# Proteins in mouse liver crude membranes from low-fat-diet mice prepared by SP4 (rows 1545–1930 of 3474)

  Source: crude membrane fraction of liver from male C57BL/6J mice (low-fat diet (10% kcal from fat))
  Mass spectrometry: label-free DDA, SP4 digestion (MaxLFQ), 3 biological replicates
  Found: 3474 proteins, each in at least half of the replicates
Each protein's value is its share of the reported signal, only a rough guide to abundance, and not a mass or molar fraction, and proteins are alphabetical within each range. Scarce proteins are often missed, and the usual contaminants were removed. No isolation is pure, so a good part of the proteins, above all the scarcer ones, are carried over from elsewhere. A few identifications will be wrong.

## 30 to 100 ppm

| gene | annotated in |
| --- | --- |
| Aacs | cytoplasm and cytosol |
| Aars2 | mitochondrion |
| Abcc3 | basolateral cell membrane and basal cell membrane |
| Abcc6 | basolateral cell membrane and basal cell membrane |
| Abcf1 | cytoplasm and nucleus |
| Abhd3 | membrane |
| Abhd6 | late endosome membrane and lysosome |
| Acp6 | mitochondrion |
| Acsf3 | mitochondrion |
| Acss3 | mitochondrion |
| Actr1a | cytoplasm and cytoskeleton |
| Adsl |  |
| Adss2 | cytoplasm and mitochondrion |
| Afg3l1 | mitochondrion |
| Ahcyl1 | endoplasmic reticulum and cytoplasm |
| Ak1 | cytoplasm |
| Akap1 | mitochondrion and endoplasmic reticulum |
| Akr1b1 | cytoplasm |
| Akt2 | cytoplasm and nucleus |
| Alg5 | endoplasmic reticulum |
| Anxa11 | cytoplasm and melanosome |
| Anxa3 |  |
| Aox1 | cytoplasm |
| Ap2a1 | cell membrane and membrane |
| Apex1 | nucleus and nucleolus |
| Apoc4 | secreted |
| Araf |  |
| Arhgdib | cytoplasm and cytosol |
| Aspg |  |
| Atad1 | mitochondrion and peroxisome |
| Atg3 | cytoplasm |
| Atp6v0c | cytoplasmic vesicle and clathrin-coated vesicle membrane |
| Atp6v0d1 | membrane and lysosome |
| Atp6v1e1 | apical cell membrane and cytoplasmic vesicle |
| B4galnt1 | Golgi |
| Blvra | cytoplasm and cytosol |
| Bnip3 | mitochondrion |
| Bola1 | mitochondrion |
| Bola3 | mitochondrion |
| Bpgm |  |
| C4b | secreted and cell surface |
| Ca1 | cytoplasm |
| Ca5a | mitochondrion |
| Cacybp | nucleus and cytoplasm |
| Capn2 | cytoplasm and cell membrane |
| Cars1 | cytoplasm |
| Ccs | cytoplasm |
| Cd302 | membrane and cell projection |
| Cd9 | cell membrane and membrane |
| Ceacam1 | cell membrane and lateral cell membrane |
| Cela1 | secreted |
| Cept1 | endoplasmic reticulum and nucleus |
| Cfdp1 | chromosome and centromere |
| Cgn | cell junction and tight junction |
| Chchd1 | mitochondrion and nucleus |
| Chordc1 |  |
| Chp1 | nucleus and cytoplasm |
| Ckb | cytoplasm and cytosol |
| Clic1 | nucleus and cytoplasm |
| Clpb | mitochondrion |
| Cmas | nucleus |
| Coa3 | mitochondrion |
| Cobll1 |  |
| Col4a1 | secreted and extracellular space |
| Col6a2 | secreted and extracellular space |
| Commd4 | cytoplasm and nucleus |
| Cops4 | cytoplasm and nucleus |
| Cops5 | cytoplasm and cytosol |
| Cops6 | cytoplasm and nucleus |
| Coq6 | mitochondrion and Golgi |
| Cox7b | mitochondrion |
| Cp | secreted |
| Cryzl2 |  |
| Csde1 | cytoplasm and stress granule |
| Cul2 | nucleus |
| Cyp2b9 | endoplasmic reticulum and microsome membrane |
| Cyp2c54 | endoplasmic reticulum and microsome membrane |
| Cyp51a1 | endoplasmic reticulum and microsome membrane |
| Dap |  |
| Dap3 | mitochondrion |
| Dazap1 | cytoplasm and nucleus |
| Dcaf8 | nucleus and cytoplasm |
| Ddx17 | nucleus and nucleolus |
| Ddx6 | cytoplasm and p-body |
| Denr | cytoplasm |
| Dglucy | mitochondrion |
| Dhcr7 | endoplasmic reticulum |
| Dhtkd1 | mitochondrion |
| Dlg1 | cell membrane and basolateral cell membrane |
| Dnm2 | cytoplasm and cytoskeleton |
| Dnph1 | cytoplasm and nucleus |
| Eef1a2 | endoplasmic reticulum |
| Eef1e1 | cytoplasm and nucleus |
| Eftud2 | nucleus |
| Ehd1 | recycling endosome membrane and early endosome membrane |
| Eif2a |  |
| Eif2b4 | cytoplasm and cytosol |
| Eif2s3y |  |
| Eif3k | nucleus and cytoplasm |
| Eif4e | cytoplasm and p-body |
| Eif5b | cytoplasm |
| Emc1 | endoplasmic reticulum |
| Emc8 | endoplasmic reticulum |
| Eno3 | cytoplasm |
| Enpp1 | cell membrane and basolateral cell membrane |
| Epb41 | nucleus and cytoplasm |
| Epn1 | cytoplasm and cell membrane |
| Erap1 | endoplasmic reticulum |
| Erlin2 | endoplasmic reticulum |
| Eva1a | endoplasmic reticulum and lysosome |
| Ewsr1 | nucleus and cytoplasm |
| Fahd2a | mitochondrion |
| FAM120A | cytoplasm and cell membrane |
| Fcgr2 | cell membrane and cytoplasm |
| Fcgrt | cell membrane and endosome membrane |
| Fdxr | mitochondrion |
| Fkbp5 | cytoplasm and nucleus |
| Fuom |  |
| Fus | nucleus |
| G6pdx | cytoplasm and cytosol |
| Gaa | lysosome |
| Gadd45gip1 | mitochondrion and nucleus |
| Gale |  |
| Gart |  |
| Gdi1 | cytoplasm and Golgi |
| Gfm1 | mitochondrion |
| Glrx3 | cytoplasm and cytosol |
| Gm2a | lysosome |
| Gmfb |  |
| Gmppb | cytoplasm |
| Gnai3 | cytoplasm and cell membrane |
| Gne | cytoplasm and cytosol |
| Gng5 | cell membrane |
| Gnpnat1 | Golgi and endosome membrane |
| Gorasp2 | Golgi and endoplasmic reticulum |
| Gosr2 | Golgi and endoplasmic reticulum |
| Gpd1l | cytoplasm |
| Gphn | postsynaptic cell membrane and cell membrane |
| Hars1 | cytoplasm |
| Hmgcs1 | cytoplasm |
| Hmgn1 | nucleus and cytoplasm |
| Hmox2 | microsome membrane and endoplasmic reticulum |
| Hnrnpul2 | nucleus |
| Hpcal1 | membrane |
| Hsd17b7 | endoplasmic reticulum |
| Hsd3b7 | endoplasmic reticulum |
| Hsph1 | cytoplasm and nucleus |
| Htatip2 | cytoplasm |
| Huwe1 | cytoplasm and nucleus |
| Hykk | cytoplasm |
| Hypk | nucleus and cytoplasm |
| Ide | cytoplasm and cytosol |
| Ido2 |  |
| Ilk | cell junction and focal adhesion |
| Ilvbl | endoplasmic reticulum |
| Impa1 | cytoplasm |
| Ipo7 | cytoplasm and nucleus |
| Itih4 | secreted |
| Itpa | cytoplasm |
| Jagn1 | endoplasmic reticulum |
| Krt19 |  |
| Lars1 | cytoplasm |
| Lclat1 | endoplasmic reticulum |
| Lgals3bp | secreted and extracellular space |
| Lima1 | cytoplasm and cell junction |
| Lims2 | cell junction and focal adhesion |
| Lmf1 | endoplasmic reticulum |
| Lmf2 | endoplasmic reticulum |
| Lpcat3 | endoplasmic reticulum |
| Lpp | nucleus and cytoplasm |
| Lrpap1 | rough endoplasmic reticulum lumen and endoplasmic reticulum |
| Lrrc47 |  |
| Lsr | cell membrane and cell junction |
| Magt1 | cell membrane and endoplasmic reticulum |
| Maip1 | mitochondrion |
| Man1a1 | Golgi |
| Man2a1 | Golgi |
| Maoa | mitochondrion |
| Mapk9 | cytoplasm and nucleus |
| Mbl1 | secreted |
| Mbnl1 | nucleus and cytoplasm |
| Mcur1 | mitochondrion |
| Memo1 |  |
| Metap1 | cytoplasm |
| Mia2 | endoplasmic reticulum |
| Mia3 | endoplasmic reticulum |
| Micos13 | mitochondrion |
| Mlycd | cytoplasm and mitochondrion |
| Mpv17 | mitochondrion |
| Mrpl1 | mitochondrion |
| Mrpl11 | mitochondrion |
| Mrpl13 | mitochondrion |
| Mrpl14 | mitochondrion |
| Mrpl16 | mitochondrion |
| Mrpl2 | mitochondrion |
| Mrpl21 | mitochondrion |
| Mrpl22 | mitochondrion |
| Mrpl24 | mitochondrion |
| Mrpl33 | mitochondrion |
| Mrpl4 | mitochondrion |
| Mrpl40 | mitochondrion |
| Mrpl43 | mitochondrion |
| Mrpl45 | mitochondrion |
| Mrpl48 | mitochondrion |
| Mrpl50 | mitochondrion |
| Mrpl9 | mitochondrion |
| Mrps15 | mitochondrion |
| Mrps16 | mitochondrion |
| Mrps18c | mitochondrion |
| Mrps21 | mitochondrion |
| Mrps27 | cytoplasm and mitochondrion |
| Mrps28 | mitochondrion |
| Mrps30 | mitochondrion |
| Mrps31 | mitochondrion |
| Mrps33 | mitochondrion |
| Mrps34 | mitochondrion |
| Mrps35 | mitochondrion |
| Mrrf | mitochondrion |
| Mtap | cytoplasm and nucleus |
| Mtch1 | mitochondrion |
| Mthfs | cytoplasm |
| Mtnd4 | mitochondrion |
| Mtx1 | mitochondrion |
| Mvk | cytoplasm and peroxisome |
| Myl3 |  |
| Myo6 | Golgi and nucleus |
| Nap1l4 | nucleus and cytoplasm |
| Napa | cell membrane |
| Nat2 | cytoplasm |
| Ndufaf2 | mitochondrion |
| Nectin2 | cell membrane |
| Nemf | cytoplasm and cytosol |
| Nme3 | mitochondrion and cytoplasm |
| Nmt1 | cytoplasm and cytosol |
| Nop58 | nucleus and nucleolus |
| Npepl1 |  |
| Nudt19 | peroxisome |
| Ostf1 | cytoplasm |
| P01631 |  |
| P03987 | cell membrane and secreted |
| Pafah1b2 | cytoplasm |
| Pam16 | mitochondrion |
| Pcbd2 |  |
| Pdap1 |  |
| Pdcd5 |  |
| Pdlim1 | cytoplasm and cytoskeleton |
| Pdlim5 | postsynaptic density and presynapse |
| Pex16 | peroxisome |
| Pex19 | cytoplasm and peroxisome |
| Pex3 | peroxisome |
| Pex5 | cytoplasm and cytosol |
| Pex6 | cytoplasm and cytosol |
| Pfkfb1 |  |
| Pfkl | cytoplasm |
| Pgam2 |  |
| Pgam5 | mitochondrion |
| Pgghg |  |
| Phpt1 | cytoplasm |
| Phyhd1 |  |
| Pitpna | cytoplasm and nucleus |
| Pkp2 | nucleus and cell junction |
| Pmpca | mitochondrion |
| Pmpcb | mitochondrion |
| Pnpt1 | cytoplasm and mitochondrion |
| Poldip2 | mitochondrion and nucleus |
| Ppcs |  |
| Ppm1b | cytoplasm and cytosol |
| Ppp1cb | cytoplasm and nucleus |
| Prelp | secreted and extracellular space |
| Prep | cytoplasm |
| Prpf8 | nucleus |
| Prps2 |  |
| Prpsap2 |  |
| Psmb10 | cytoplasm and nucleus |
| Ptbp3 |  |
| Ptcd3 | mitochondrion |
| Ptpmt1 | mitochondrion |
| Purb | nucleus |
| Pxmp2 | peroxisome |
| Pxmp4 | peroxisome |
| Pygb |  |
| Pym1 | cytoplasm and nucleus |
| Q5EBG8 |  |
| Rab5b | cell membrane and early endosome membrane |
| Rab6a | Golgi and cytoplasmic vesicle |
| Rab8a | cell membrane and Golgi |
| Rab9a | cell membrane and endoplasmic reticulum |
| Rbbp4 | nucleus and chromosome |
| Rbm14 | nucleus and nucleolus |
| Rbm3 | nucleus and cytoplasm |
| Rbm8a | nucleus and cytoplasm |
| Reep5 | endoplasmic reticulum and sarcoplasmic reticulum membrane |
| Rnpep | secreted |
| Rpl22l1 |  |
| Rsu1 |  |
| Rtn4 | endoplasmic reticulum and cell membrane |
| RTRAF | nucleus and cytoplasm |
| S100a13 | cytoplasm and secreted |
| Samhd1 | nucleus and chromosome |
| Sap18 | nucleus and cytoplasm |
| Sar1a | endoplasmic reticulum and Golgi |
| Sat2 | cytoplasm |
| Scamp1 | Golgi and recycling endosome membrane |
| Scarb1 | cell membrane and membrane |
| Scfd1 | cytoplasm and endoplasmic reticulum |
| Scrn3 |  |
| Sdf2 | secreted |
| Selenof | endoplasmic reticulum |
| Selenoo | mitochondrion |
| Sephs1 | cell membrane and nucleus |
| Sepsecs | cytoplasm |
| Septin11 | cytoplasm and cytoskeleton |
| Septin4 | cytoplasm and cell projection |
| Septin9 | cytoplasm and cytoskeleton |
| Serhl | cytoplasm and perinuclear region |
| Serpinb6 | cytoplasm |
| Serpinc1 | secreted and extracellular space |
| Sf3a2 | nucleus |
| Sf3b3 | nucleus |
| Sf3b5 | nucleus |
| Sh3bgrl | cytoplasm and cytosol |
| Sh3bgrl3 | cytoplasm and cytosol |
| Skp1 |  |
| Slc26a1 | cell membrane and basolateral cell membrane |
| Slc29a1 | basolateral cell membrane and apical cell membrane |
| Slc4a4 | basolateral cell membrane and cell membrane |
| Slco2b1 | cell membrane and basal cell membrane |
| Smc1a | nucleus and chromosome |
| Snap23 | cell membrane and synapse |
| Snip1 | nucleus |
| Snrnp70 | nucleus and nucleoplasm |
| Snrpc | nucleus |
| Snu13 | nucleus and nucleolus |
| Snx5 | endosome and early endosome |
| Snx6 | early endosome membrane and cytoplasmic vesicle |
| Sorbs2 | cytoplasm and perinuclear region |
| Spryd4 |  |
| Sptbn1 | cytoplasm and cytoskeleton |
| Srd5a1 | microsome membrane and endoplasmic reticulum |
| Srl | sarcoplasmic reticulum lumen and sarcoplasmic reticulum membrane |
| Srp14 | cytoplasm |
| Srp54 | nucleus and cytoplasm |
| Srp68 | cytoplasm and nucleus |
| Ssbp1 | mitochondrion |
| Stard5 |  |
| Steap4 | cell membrane and Golgi |
| Strap | cytoplasm and nucleus |
| Stt3b | endoplasmic reticulum |
| Stx12 | endosome membrane and Golgi |
| Surf1 | mitochondrion |
| Sypl1 | cytoplasmic vesicle membrane and melanosome |
| Taco1 | mitochondrion |
| Tapbp | endoplasmic reticulum |
| Tcea1 | nucleus |
| Thrap3 | nucleus and nucleoplasm |
| Timm10 | mitochondrion |
| Timm17b | mitochondrion |
| Timm50 | mitochondrion |
| Tm6sf2 | endoplasmic reticulum |
| Tm7sf2 | endoplasmic reticulum and microsome membrane |
| Tm9sf3 | membrane |
| Tmbim6 | endoplasmic reticulum |
| Tmed9 | endoplasmic reticulum and Golgi |
| Tmem33 | endoplasmic reticulum and melanosome |
| Tmod3 | cytoplasm and cytoskeleton |
| Tmpo | nucleus and chromosome |
| Tmx1 | endoplasmic reticulum and mitochondrion |
| Tpm4 | cytoplasm and cytoskeleton |
| Tspan31 | membrane |
| Txn2 | mitochondrion |
| Ubqln1 | nucleus and cytoplasm |
| Ubxn1 | cytoplasm |
| Ubxn4 | endoplasmic reticulum and nucleus |
| Uchl3 | cytoplasm |
| Umps |  |
| Uqcr11 | mitochondrion |
| Urod | cytoplasm and cytosol |
| Vamp8 | lysosome and late endosome membrane |
| Vat1 | cytoplasm and mitochondrion |
| Vcpip1 | nucleus and cytoplasm |
| Vmp1 | endoplasmic reticulum and cell membrane |
| Vnn1 | cell membrane |
| Vps29 | cytoplasm and membrane |
| Vti1b | early endosome membrane and late endosome membrane |
| Wars1 | cytoplasm |
| Zw10 | cytoplasm and endoplasmic reticulum |